Title: DNA/RNA-binding protein Alba 3, putative (PBANKA_1204400) in Plasmodium berghei

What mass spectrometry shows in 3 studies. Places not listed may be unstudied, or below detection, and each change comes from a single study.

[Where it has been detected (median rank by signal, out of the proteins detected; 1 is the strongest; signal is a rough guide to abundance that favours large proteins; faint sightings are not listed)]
- schizonts | no. 100 of 1800 (1 study)
- zygotes | no. 150 of 1200 (1 study)
- salivary gland (Anopheles gambiae with Plasmodium berghei) | no. 1200 of 3000 (1 study)

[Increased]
- Plasmodium berghei infection vs uninfected — salivary glands of adult female Anopheles gambiae mosquitoes — quantified only in P. berghei infected (n=3)